**Candida albicans MLS1 Malate synthase [Q5APD2]**

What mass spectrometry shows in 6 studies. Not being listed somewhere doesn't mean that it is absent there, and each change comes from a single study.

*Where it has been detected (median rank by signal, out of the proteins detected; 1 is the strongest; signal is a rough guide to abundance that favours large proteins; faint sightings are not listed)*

bone marrow-derived macrophages (Mus musculus with Candida albicans)	#150 of 9300 (1 study)
cultured cells	#760 of 3600 (3 studies, 290 to 1400)

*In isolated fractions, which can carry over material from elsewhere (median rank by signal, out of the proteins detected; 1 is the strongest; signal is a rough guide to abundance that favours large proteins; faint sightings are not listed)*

cultured cells, mitochondria	#71 of 2000 (1 study)
biofilm, extracellular vesicles	#45 of 400 (1 study)

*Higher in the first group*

gid5 deletion vs wild type — Candida albicans cells — 1.5x (n=3)

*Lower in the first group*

Spider medium vs YNB minimal medium — Candida albicans SC5314 cells — 1.8x (n=4)